lia1, Deoxyhypusine hydroxylase, Schizosaccharomyces pombe

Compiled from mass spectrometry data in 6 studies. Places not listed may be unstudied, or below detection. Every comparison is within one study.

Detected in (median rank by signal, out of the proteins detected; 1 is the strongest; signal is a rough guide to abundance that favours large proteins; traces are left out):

cultured cells; rank 600 of 2400 (4 studies, 330 to 840)

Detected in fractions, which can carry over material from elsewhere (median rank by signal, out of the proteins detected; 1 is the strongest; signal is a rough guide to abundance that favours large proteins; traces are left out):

cultured cells, culture medium; rank 740 of 2800 (1 study)

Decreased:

Schizosaccharomyces pombe whole-cell lysates; phosphate-free medium for 4 h vs before starvation: 1.6-fold
Schizosaccharomyces pombe whole-cell lysates; phosphate-free medium for 8 h vs before starvation: 2.3-fold
Schizosaccharomyces pombe whole-cell lysates; phosphate-free medium for 12 h vs before starvation: 2.7-fold
Schizosaccharomyces pombe whole-cell lysates; phosphate-free medium for 24 h vs before starvation: 3.7-fold